**Polar metabolites detected in human non-tumor liver adjacent to hepatocellular carcinoma**

Surgically resected liver from patients with hepatocellular carcinoma was sampled away from the tumor. Its charged small molecules were profiled by capillary electrophoresis time-of-flight mass spectrometry in positive ion mode. This list records which compounds were detected and is not ordered by amount.

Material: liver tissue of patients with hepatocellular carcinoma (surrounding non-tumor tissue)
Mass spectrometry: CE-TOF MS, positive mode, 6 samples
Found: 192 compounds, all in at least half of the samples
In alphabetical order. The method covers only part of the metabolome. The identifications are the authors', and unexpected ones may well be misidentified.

molecule,found in
1-Aminopropan-2-ol,6/6
1-Methyl-4-imidazoleacetic acid,6/6
1-Methyladenosine,5/6
1-Methylhistamine,4/6
1-Methylhistidine,6/6
1-Methylnicotinamide,6/6
2-Aminoadipic acid,6/6
2-Aminobutyric acid,6/6
3-Aminoisobutyric acid,6/6
5-Aminovaleric acid,5/6
5-Hydroxylysine,4/6
Adenine,6/6
Adenosine,6/6
ADMA,6/6
Ala-Ala,6/6
Ala-Arg or Arg-Ala,5/6
Ala-Asp or Asp-Ala,6/6
Ala-Gly or Gly-Ala,6/6
Ala-His or His-Ala,5/6
Ala-Met,4/6
Ala-Ser or Thr-Gly,6/6
Ala-Thr or Thr-Ala,6/6
Alanine,6/6
Alanyl-lysine,6/6
Arg-Asn or Asn-Arg,5/6
Arg-Glu or Glu-Arg,5/6
Arg-Gly or Gly-Arg,5/6
Arg-Ser or Ser-Arg,5/6
Arg-Thr,6/6
Arg-Tyr or Tyr-Arg,6/6
Arginine,6/6
Argininosuccinic acid,4/6
Arginyl-glutamine,4/6
Asn-Ser or Ser-Asn,6/6
Asn-Val or Val-Asn,5/6
Asp-Lys,4/6
Asparagine,6/6
Aspartic acid,6/6
beta-Alanine,6/6
Betaine,6/6
Betaine aldehyde,6/6
Betonicine,6/6
Butyrylcarnitine or Isobutyrylcarnitine,6/6
CAR 3:0;DC,3/6
CAR 5:0,5/6
CAR 8:0,4/6
Carnitine,6/6
Choline,6/6
cis-4-Hydroxyproline,3/6
Citrulline,6/6
Creatine,6/6
Creatinine,6/6
Cystathionine,6/6
Cysteine,5/6
Cysteine-glutathione disulfide,6/6
Cystine,6/6
Cytidine,6/6
Ergothioneine,4/6
Ethanolamine,6/6
Fructoselysine,3/6
GABA,6/6
Gln-Thr or Thr-Gln,5/6
Glu-Lys or Lys-Glu,6/6
Glu-Ser,6/6
Gluconolactone,6/6
Glucosamine,6/6
Glutamic acid,6/6
Glutamine,6/6
Glutathione,6/6
Glutathione disulfide,6/6
Gly-Asn,5/6
Gly-Gly,4/6
Gly-His or His-Gly,4/6
Gly-Ile or Gly-Leu,6/6
Gly-Lys or Lys-Gly,6/6
Gly-Met or Met-Gly,5/6
Gly-Thr or Ser-Ala,6/6
Glycerophosphocholine,6/6
Glycine,6/6
Glycyl-Valine,6/6
Guanidinosuccinic acid,6/6
Guanidoacetic acid,6/6
Guanine,6/6
Guanosine,6/6
His-Thr or Thr-His,6/6
Histamine,6/6
Histidine,6/6
Homoserine,5/6
Homoserine lactone,3/6
Homospermidine or Aminopropylcadaverine,6/6
Hydroxyproline,6/6
Hypotaurine,5/6
Hypoxanthine,6/6
Ile-Ala or Leu-Ala,6/6
Ile-Asp or Leu-Asp,4/6
Ile-Gln or Leu-Gln,6/6
Ile-Ser or Ser-Ile or Ser-Leu or Thr-Val or Val-Thr,6/6
Ile-Thr or Thr-Ile or Thr-Leu,6/6
Ile-Val,6/6
Inosine,6/6
Isoleucine,6/6
Kynurenine,6/6
Leu-His,3/6
Leu-Ile or Leu-Leu,6/6
Leu-Phe,6/6
Leucine,6/6
Lys-Ala,6/6
Lys-Gln,5/6
Lys-Phe or Phe-Lys,4/6
Lys-Ser or Ser-Lys,5/6
Lys-Tyr or Tyr-Lys,6/6
Lys-Val,6/6
Lysine,6/6
Met-Gln,5/6
Methionine,6/6
Methionine sulfoxide,4/6
"N,N-Dimethylglycine",6/6
N-Acetylcitrulline,5/6
N-Acetylcysteine,6/6
N-Acetylfucosamine or N-Acetylquinovosamine,6/6
N-Acetylgalactosamine,6/6
N-Ethylglycine,3/6
N1-Methyl-4-pyridone-5-carboxamide,5/6
N5-Ethylglutamine,5/6
N6-Acetyllysine,4/6
N6-Methyllysine,6/6
N8-Acetylspermidine,6/6
Neuraminic acid or Miserotoxin,4/6
Nicotinamide,6/6
NMN,5/6
"Norleucine or 6-Aminohexanoic acid or beta-Leucine or Betaine or N,N-Diethylglycine",6/6
O-Acetylcarnitine,6/6
Ophthalmic acid,6/6
Ornithine,6/6
Pantetheine 4'-phosphate,5/6
Phe-Arg,5/6
Phe-Asn,3/6
Phe-Gln,6/6
Phe-Thr,6/6
Phe-Val,6/6
Phenylalanine,6/6
Phosphorylcholine,6/6
Pipecolic acid,6/6
Pro-Ala,3/6
Pro-Ser,3/6
Pro-Val,6/6
Proline,6/6
Putrescine,6/6
Pyridoxamine 5'-phosphate,6/6
S-Adenosylhomocysteine,6/6
S-Adenosylmethionine,6/6
S-Allylcysteine,6/6
S-Methylglutathione,6/6
Saccharopine,6/6
Sarcosine,6/6
SDMA,6/6
Ser-Gly or Gly-Ser,5/6
Ser-His,5/6
Ser-Ser,6/6
Ser-Thr,6/6
Serine,6/6
Spermidine,6/6
Spermine,6/6
Stachydrine,6/6
Taurine,6/6
Thiazolidine-4-carboxylic acid,6/6
Thiomorpholine 3-carboxylic acid,6/6
Thr-Glu,5/6
Thr-Lys,6/6
Thr-Thr,6/6
Thr-Tyr or Tyr-Thr,5/6
Threonine,6/6
Thymine,6/6
trans-Glutaconic acid,4/6
Trigonelline,6/6
Trimethylamine,3/6
Trimethylamine N-oxide,6/6
Tryptophan,6/6
Tyr-Arg,6/6
Tyr-Gln,5/6
Tyr-His,6/6
Tyrosine,6/6
Uracil,6/6
Urea,6/6
Uridine,6/6
Val-Arg,5/6
Val-Asp,6/6
Val-Glu,6/6
Val-Gly or N-Acetylornithine,6/6
Val-His,3/6
Val-Lys,5/6
Valine,6/6

Urea-cycle compounds are detected, including citrulline, ornithine, argininosuccinic acid and urea, as expected for hepatocyte-rich tissue, along with glutathione and its disulfide. Many dipeptide assignments cover several possible sequences that this method cannot tell apart.